Conserved oligomeric Golgi complex subunit 2 (COG2), Arabidopsis thaliana

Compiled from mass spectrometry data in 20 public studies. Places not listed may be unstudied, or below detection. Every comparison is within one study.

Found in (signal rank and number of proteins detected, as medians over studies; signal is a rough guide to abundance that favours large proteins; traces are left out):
root	rank 1800 of 6600 (5 studies, 1200 to 3000)
leaf epidermis (Arabidopsis thaliana with Fusarium graminearum)	rank 1600 of 3600 (1 study)
cell suspension culture	rank 2000 of 4800 (1 study)
leaf epidermis	rank 1900 of 3700 (1 study)
shoot	rank 2500 of 6000 (3 studies, 2400 to 3900)
seed	rank 3300 of 7800 (1 study)
seedling	rank 2900 of 5400 (7 studies, 1900 to 4100)
leaf	rank 2600 of 4300 (1 study)
mature pollen	rank 2500 of 3700 (1 study)
whole plant	rank 4600 of 8500 (2 studies, 4500 to 4700)

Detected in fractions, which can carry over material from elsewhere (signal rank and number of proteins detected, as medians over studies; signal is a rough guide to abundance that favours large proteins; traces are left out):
seed, polysomes	rank 1700 of 6400 (1 study)
seed, monosomes	rank 1700 of 5900 (1 study)

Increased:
imbibed (48 h) vs freshly harvested seeds, polysomal fraction, in seeds of Arabidopsis thaliana accession Col-0: 4× (n=3)

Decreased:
pNHP2 line vs wild type, in leaves of 28-day-old Arabidopsis thaliana plants: 3.5× (n=3)